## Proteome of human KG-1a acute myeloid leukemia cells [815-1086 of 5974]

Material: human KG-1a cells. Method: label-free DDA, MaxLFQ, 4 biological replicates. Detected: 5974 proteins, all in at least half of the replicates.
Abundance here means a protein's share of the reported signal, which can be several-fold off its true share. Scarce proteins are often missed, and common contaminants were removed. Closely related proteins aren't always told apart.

symbol,name,abundance (%)
ARPC5,Actin-related protein 2/3 complex subunit 5,0.024
MACROD1,ADP-ribose glycohydrolase MACROD1,0.024
TBCB,Tubulin-folding cofactor B,0.024
RAB10,Ras-related protein Rab-10,0.024
PPA2,"Inorganic pyrophosphatase 2, mitochondrial",0.024
SNRPD3,Small nuclear ribonucleoprotein Sm D3,0.024
EDF1,Endothelial differentiation-related factor 1,0.024
PABPN1/BCL2L2,Polyadenylate-binding protein 2,0.024
SUGT1,Protein SGT1 homolog,0.024
XRN2,5'-3' exoribonuclease 2,0.024
UBAP2L,Ubiquitin-associated protein 2-like,0.024
AP2B1,AP-2 complex subunit beta,0.024
VAV1,Proto-oncogene vav,0.024
SRSF9,Serine/arginine-rich splicing factor 9,0.024
NUP50,Nuclear pore complex protein Nup50,0.024
PLIN3,Perilipin-3,0.024
ARHGEF1,Rho guanine nucleotide exchange factor 1,0.024
PDHB,"Pyruvate dehydrogenase E1 component subunit beta, mitochondrial",0.024
RTRAF,"RNA transcription, translation and transport factor protein",0.024
CPSF6,Cleavage and polyadenylation specificity factor subunit 6,0.024
SON,Protein SON,0.024
UQCRFS1/UQCRFS1P1,"Cytochrome b-c1 complex subunit Rieske, mitochondrial",0.024
PSMB2,Proteasome subunit beta type-2,0.023
OXCT1,"Succinyl-CoA:3-ketoacid coenzyme A transferase 1, mitochondrial",0.023
NDUFS3,"NADH dehydrogenase [ubiquinone] iron-sulfur protein 3, mitochondrial",0.023
LMAN2,Vesicular integral-membrane protein VIP36,0.023
ATP1B3,Sodium/potassium-transporting ATPase subunit beta-3,0.023
CELF2,CUGBP Elav-like family member 2,0.023
TMED10,Transmembrane emp24 domain-containing protein 10,0.023
DDX19A,ATP-dependent RNA helicase DDX19A,0.023
ABCB1,ATP-dependent translocase ABCB1,0.023
CAT,Catalase,0.023
DTYMK,Thymidylate kinase,0.023
ARHGAP45,Rho GTPase-activating protein 45,0.023
EIF1AY,"Eukaryotic translation initiation factor 1A, Y-chromosomal",0.023
SRP72,Signal recognition particle subunit SRP72,0.023
TSN,Translin,0.023
ARFGEF1,Brefeldin A-inhibited guanine nucleotide-exchange protein 1,0.023
G6PD,Glucose-6-phosphate 1-dehydrogenase,0.023
AIMP2,Aminoacyl tRNA synthase complex-interacting multifunctional protein 2,0.023
COLGALT1,Procollagen galactosyltransferase 1,0.023
TBRG4,FAST kinase domain-containing protein 4,0.023
GGH,Gamma-glutamyl hydrolase,0.023
NCAM1,Neural cell adhesion molecule 1,0.023
EIF3H,Eukaryotic translation initiation factor 3 subunit H,0.023
ZC3HAV1,Zinc finger CCCH-type antiviral protein 1,0.023
STOML2,"Stomatin-like protein 2, mitochondrial",0.023
CCAR1,Cell division cycle and apoptosis regulator protein 1,0.023
MTREX,Exosome RNA helicase MTR4,0.023
TOR1AIP1,Torsin-1A-interacting protein 1,0.023
LYN,Tyrosine-protein kinase Lyn,0.022
EXOSC10,Exosome complex component 10,0.022
FAM120A,Constitutive coactivator of PPAR-gamma-like protein 1,0.022
LRRC47,Leucine-rich repeat-containing protein 47,0.022
HK1,Hexokinase-1,0.022
ATP5PB,"ATP synthase peripheral stalk subunit b, mitochondrial",0.022
GLOD4,Glyoxalase domain-containing protein 4,0.022
GRWD1,Glutamate-rich WD repeat-containing protein 1,0.022
GRB2,Growth factor receptor-bound protein 2,0.022
ATP6V1B2,"V-type proton ATPase subunit B, brain isoform",0.022
APRT,Adenine phosphoribosyltransferase,0.022
DDX46,Probable ATP-dependent RNA helicase DDX46,0.022
ATP5PD,"ATP synthase peripheral stalk subunit d, mitochondrial",0.022
PRPS1,Ribose-phosphate pyrophosphokinase 1,0.022
ARPC3,Actin-related protein 2/3 complex subunit 3,0.022
XPNPEP1,Xaa-Pro aminopeptidase 1,0.022
RTN4,Reticulon-4,0.022
DBI,Acyl-CoA-binding protein,0.022
PSMD12,26S proteasome non-ATPase regulatory subunit 12,0.022
NUDCD1,NudC domain-containing protein 1,0.022
SEC61A1,Protein transport protein Sec61 subunit alpha isoform 1,0.022
PRPF40A,Pre-mRNA-processing factor 40 homolog A,0.022
EIF4A2,Eukaryotic initiation factor 4A-II,0.022
ANXA5,Annexin A5,0.022
SLC1A5,Neutral amino acid transporter B(0),0.022
MTHFD1L,"Monofunctional C1-tetrahydrofolate synthase, mitochondrial",0.022
FTH1,Ferritin heavy chain,0.022
HTATSF1,17S U2 SnRNP complex component HTATSF1,0.022
BAZ1B,Tyrosine-protein kinase BAZ1B,0.021
RPL35A,Large ribosomal subunit protein eL33,0.021
THOP1,Thimet oligopeptidase,0.021
AK4,"Adenylate kinase 4, mitochondrial",0.021
ALDH9A1,4-trimethylaminobutyraldehyde dehydrogenase,0.021
SCYL1,N-terminal kinase-like protein,0.021
CLNS1A,Methylosome subunit pICln,0.021
TARDBP,TAR DNA-binding protein 43,0.021
PRPF6,Pre-mRNA-processing factor 6,0.021
ANXA7,Annexin A7,0.021
SNRPD1,Small nuclear ribonucleoprotein Sm D1,0.021
CAPNS1,Calpain small subunit 1,0.021
DCTPP1,dCTP pyrophosphatase 1,0.021
RAB1B,Ras-related protein Rab-1B,0.021
ATP5F1C,"ATP synthase F(1) complex subunit gamma, mitochondrial",0.021
FUBP3,Far upstream element-binding protein 3,0.021
SNRPA1,U2 small nuclear ribonucleoprotein A',0.021
SPN,Leukosialin,0.021
SMARCA4,SWI/SNF-related matrix-associated actin-dependent regulator of chromatin subfamily A member 4,0.021
YY1,Transcriptional repressor protein YY1,0.021
VAPA,Vesicle-associated membrane protein-associated protein A,0.021
NUP98,Nuclear pore complex protein Nup98-Nup96,0.02
MSH2,DNA mismatch repair protein Msh2,0.02
GLRX3,Glutaredoxin-3,0.02
RAB2A,Ras-related protein Rab-2A,0.02
IARS2,"Isoleucine--tRNA ligase, mitochondrial",0.02
STAT5A,Signal transducer and activator of transcription 5A,0.02
YLPM1,YLP motif-containing protein 1,0.02
DDX39A,ATP-dependent RNA helicase DDX39A,0.02
PSME3,Proteasome activator complex subunit 3,0.02
UBE2D3/UBE2D2,Ubiquitin-conjugating enzyme E2 D3,0.02
ATP2B4,Plasma membrane calcium-transporting ATPase 4,0.02
SGTA,Small glutamine-rich tetratricopeptide repeat-containing protein alpha,0.02
SNRPG/SNRPGP15,Small nuclear ribonucleoprotein G,0.02
ECHS1,"Enoyl-CoA hydratase, mitochondrial",0.02
ITGB1,Integrin beta-1,0.02
LARP1,La-related protein 1,0.02
TMOD3,Tropomodulin-3,0.02
CMPK2,"UMP-CMP kinase 2, mitochondrial",0.02
IDI1,Isopentenyl-diphosphate Delta-isomerase 1,0.02
NDUFS1,"NADH-ubiquinone oxidoreductase 75 kDa subunit, mitochondrial",0.02
FKBP2,Peptidyl-prolyl cis-trans isomerase FKBP2,0.02
FLII,Protein flightless-1 homolog,0.02
ZAP70,Tyrosine-protein kinase ZAP-70,0.02
SART3,"Spliceosome associated factor 3, U4/U6 recycling protein",0.02
CSNK2A1/CSNK2A3,Casein kinase II subunit alpha,0.02
GTPBP4,GTP-binding protein 4,0.02
DLD,"Dihydrolipoyl dehydrogenase, mitochondrial",0.02
REXO2,"Oligoribonuclease, mitochondrial",0.02
MLEC,Malectin,0.02
POLD1,DNA polymerase delta catalytic subunit,0.02
OSBP,Oxysterol-binding protein 1,0.02
HSP90AB2P,Putative heat shock protein HSP 90-beta 2,0.02
UBE2L6,Ubiquitin/ISG15-conjugating enzyme E2 L6,0.02
PSAP,Prosaposin,0.02
SUPT5H,Transcription elongation factor SPT5,0.019
DHX30,ATP-dependent RNA helicase DHX30,0.019
RAB8A,Ras-related protein Rab-8A,0.019
CBX5,Chromobox protein homolog 5,0.019
CCDC124,Coiled-coil domain-containing protein 124,0.019
PITRM1,"Presequence protease, mitochondrial",0.019
ABCF2,ATP-binding cassette sub-family F member 2,0.019
CYB5B,Cytochrome b5 type B,0.019
ETFB,Electron transfer flavoprotein subunit beta,0.019
IGF2BP2,Insulin-like growth factor 2 mRNA-binding protein 2,0.019
ENSA,Alpha-endosulfine,0.019
NUP155,Nuclear pore complex protein Nup155,0.019
PPP2CA,Serine/threonine-protein phosphatase 2A catalytic subunit alpha isoform,0.019
ARRB1,Beta-arrestin-1,0.019
FDPS,Farnesyl pyrophosphate synthase,0.019
HLA-C,"HLA class I histocompatibility antigen, C alpha chain",0.019
KPNA3,Importin subunit alpha-4,0.019
FHL1,Four and a half LIM domains protein 1,0.019
PABPC4,Polyadenylate-binding protein 4,0.019
SSR4,Translocon-associated protein subunit delta,0.019
XPO5,Exportin-5,0.019
GLS,"Glutaminase kidney isoform, mitochondrial",0.019
ZNF207,BUB3-interacting and GLEBS motif-containing protein ZNF207,0.019
CUL4A,Cullin-4A,0.019
LPXN,Leupaxin,0.019
GRHPR,Glyoxylate reductase/hydroxypyruvate reductase,0.019
LYAR,Cell growth-regulating nucleolar protein,0.019
MDN1,Midasin,0.019
NCAPH,Condensin complex subunit 2,0.019
ATXN10,Ataxin-10,0.019
COMMD2,COMM domain-containing protein 2,0.019
PES1,Pescadillo homolog,0.019
BAG2,BAG family molecular chaperone regulator 2,0.019
CASP1,Caspase-1,0.019
LAMP1,Lysosome-associated membrane glycoprotein 1,0.019
PML,Protein PML,0.019
STK26,Serine/threonine-protein kinase 26,0.019
FDFT1,Squalene synthase,0.019
SNX1,Sorting nexin-1,0.019
OGDH,2-oxoglutarate dehydrogenase complex component E1,0.019
RHOG,Rho-related GTP-binding protein RhoG,0.018
SRPRB,Signal recognition particle receptor subunit beta,0.018
POLR2B,DNA-directed RNA polymerase II subunit RPB2,0.018
BAG6,Large proline-rich protein BAG6,0.018
GLUL,Glutamine synthetase,0.018
MANF,Mesencephalic astrocyte-derived neurotrophic factor,0.018
EIF6,Eukaryotic translation initiation factor 6,0.018
UHRF1,E3 ubiquitin-protein ligase UHRF1,0.018
CARS1,"Cysteine--tRNA ligase, cytoplasmic",0.018
ARHGAP1,Rho GTPase-activating protein 1,0.018
FHOD1,FH1/FH2 domain-containing protein 1,0.018
ANP32E,Acidic leucine-rich nuclear phosphoprotein 32 family member E,0.018
RAP1GDS1,Rap1 GTPase-GDP dissociation stimulator 1,0.018
SNRNP40,U5 small nuclear ribonucleoprotein 40 kDa protein,0.018
NUP205,Nuclear pore complex protein Nup205,0.018
USP10,Ubiquitin carboxyl-terminal hydrolase 10,0.018
CYP1B1,Cytochrome P450 1B1,0.018
TXNRD1,"Thioredoxin reductase 1, cytoplasmic",0.018
AGPS,"Alkyldihydroxyacetonephosphate synthase, peroxisomal",0.018
HLA-B,"HLA class I histocompatibility antigen, B alpha chain",0.018
ACP1,Low molecular weight phosphotyrosine protein phosphatase,0.018
AKR1B1,Aldo-keto reductase family 1 member B1,0.018
GSS,Glutathione synthetase,0.018
SEPTIN9,Septin-9,0.018
TIMM50,Mitochondrial import inner membrane translocase subunit TIM50,0.018
HSD17B12,Very-long-chain 3-oxoacyl-CoA reductase,0.018
BOLA2,BolA-like protein 2,0.018
B4DLN1,Mitochondrial dicarboxylate carrier,0.018
PRMT5,Protein arginine N-methyltransferase 5,0.018
PKN1,Serine/threonine-protein kinase N1,0.018
SMARCC2,SWI/SNF complex subunit SMARCC2,0.018
SUCLG1,"Succinate--CoA ligase [ADP/GDP-forming] subunit alpha, mitochondrial",0.018
RRM1,Ribonucleoside-diphosphate reductase large subunit,0.018
LRRC40,Leucine-rich repeat-containing protein 40,0.018
FXR1,RNA-binding protein FXR1,0.018
TFAM,"Transcription factor A, mitochondrial",0.018
PSMD4,26S proteasome non-ATPase regulatory subunit 4,0.018
CTSW,Cathepsin W,0.018
WDHD1,WD repeat and HMG-box DNA-binding protein 1,0.018
CHERP,Calcium homeostasis endoplasmic reticulum protein,0.018
CNDP2,Cytosolic non-specific dipeptidase,0.018
COX6C,Cytochrome c oxidase subunit 6C,0.018
TMEM109,Voltage-gated monoatomic cation channel TMEM109,0.018
PSMD8,26S proteasome non-ATPase regulatory subunit 8,0.018
AKAP17A,A-kinase anchor protein 17A,0.018
HSPA1A,Heat shock 70 kDa protein 1A,0.017
NRDC,Nardilysin,0.017
ACADM,"Medium-chain specific acyl-CoA dehydrogenase, mitochondrial",0.017
OGT,UDP-N-acetylglucosamine--peptide N-acetylglucosaminyltransferase 110 kDa subunit,0.017
PPP3CA,Protein phosphatase 3 catalytic subunit alpha,0.017
SAP18,Histone deacetylase complex subunit SAP18,0.017
SARS1,"Serine--tRNA ligase, cytoplasmic",0.017
DAZAP1,DAZ-associated protein 1,0.017
USO1,General vesicular transport factor p115,0.017
HK2,Hexokinase-2,0.017
ARGLU1,Arginine and glutamate-rich protein 1,0.017
SLK,STE20-like serine/threonine-protein kinase,0.017
POP1,Ribonucleases P/MRP protein subunit POP1,0.017
BRD4,Bromodomain-containing protein 4,0.017
VPS4B,Vacuolar protein sorting-associated protein 4B,0.017
ARHGEF2,Rho guanine nucleotide exchange factor 2,0.017
STIM1,Stromal interaction molecule 1,0.017
MAPK1,Mitogen-activated protein kinase 1,0.017
RPA1,Replication protein A 70 kDa DNA-binding subunit,0.017
OPA1,"Dynamin-like GTPase OPA1, mitochondrial",0.017
SLTM,SAFB-like transcription modulator,0.017
GNL3,Guanine nucleotide-binding protein-like 3,0.017
PSMD5,26S proteasome non-ATPase regulatory subunit 5,0.017
PRPF4,U4/U6 small nuclear ribonucleoprotein Prp4,0.017
SUN2,SUN domain-containing protein 2,0.017
CPSF2,Cleavage and polyadenylation specificity factor subunit 2,0.017
CIAPIN1,Anamorsin,0.017
AASDHPPT,L-aminoadipate-semialdehyde dehydrogenase-phosphopantetheinyl transferase,0.017
EBNA1BP2,Probable rRNA-processing protein EBP2,0.017
UCHL5,Ubiquitin carboxyl-terminal hydrolase,0.017
LRPAP1,Alpha-2-macroglobulin receptor-associated protein,0.017
KCNAB2,Voltage-gated potassium channel subunit beta-2,0.017
AP3B1,AP-3 complex subunit beta-1,0.017
NUP153,Nuclear pore complex protein Nup153,0.017
ACO1,Cytoplasmic aconitate hydratase,0.017
PAFAH1B2,Platelet-activating factor acetylhydrolase IB subunit alpha2,0.017
BCAT1,"Branched-chain-amino-acid aminotransferase, cytosolic",0.017
EIF2A,Eukaryotic translation initiation factor 2A,0.017
ERO1A,ERO1-like protein alpha,0.017
ELOB,Elongin-B,0.017
EEA1,Early endosome antigen 1,0.017
LCP2,Lymphocyte cytosolic protein 2,0.017
YTHDF3,YTH domain-containing family protein 3,0.017
FMNL1,Formin-like protein 1,0.017
AP3D1,AP-3 complex subunit delta-1,0.017
POLR2A,DNA-directed RNA polymerase II subunit RPB1,0.017
GLO1,Lactoylglutathione lyase,0.017
LPCAT2,Lysophosphatidylcholine acyltransferase 2,0.017
BRIX1,Ribosome biogenesis protein BRX1 homolog,0.017
GFM1,"Elongation factor G, mitochondrial",0.017
NMT1,Glycylpeptide N-tetradecanoyltransferase 1,0.017
ME2,"NAD-dependent malic enzyme, mitochondrial",0.017
SUPT6H,Transcription elongation factor SPT6,0.017
DDX42,ATP-dependent RNA helicase DDX42,0.017